**Naa11 (N-alpha-acetyltransferase 11) in Rattus norvegicus**

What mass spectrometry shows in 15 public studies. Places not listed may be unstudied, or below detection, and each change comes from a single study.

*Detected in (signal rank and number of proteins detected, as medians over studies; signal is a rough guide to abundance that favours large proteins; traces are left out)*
* INS-1 832/13 cells  no. 910 of 3200 (1 study)
* PC12 cells  no. 1400 of 2900 (2 studies, 770 to 2100)
* testis  no. 1700 of 3000 (4 studies, 1100 to 2100)
* brain  no. 1800 of 2800 (1 study)
* spleen  no. 1700 of 2600 (1 study)
* liver  no. 2000 of 3400 (3 studies, 1600 to 2200)
* lung  no. 1800 of 2700 (1 study)
* spermatocytes  no. 2400 of 4300 (1 study)
* cardiomyocytes  no. 2000 of 3000 (1 study)
* hippocampus  no. 2600 of 4800 (1 study)
* heart left ventricle  no. 2200 of 3400 (1 study)
* kidney  no. 2600 of 4000 (2 studies, 1800 to 3400)
* heart  no. 3000 of 4600 (1 study)
* cultured neuronal cells  no. 3600 of 6300 (1 study)

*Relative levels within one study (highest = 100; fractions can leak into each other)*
* testis 100, skeletal muscle 53, kidney 42, lung 30

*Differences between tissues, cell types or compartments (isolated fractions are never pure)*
* testis vs liver, both fresh frozen [Rattus norvegicus]: 2.3-fold higher (n=4)
* testis vs kidney [Rattus norvegicus]: 2.4-fold higher (n=4)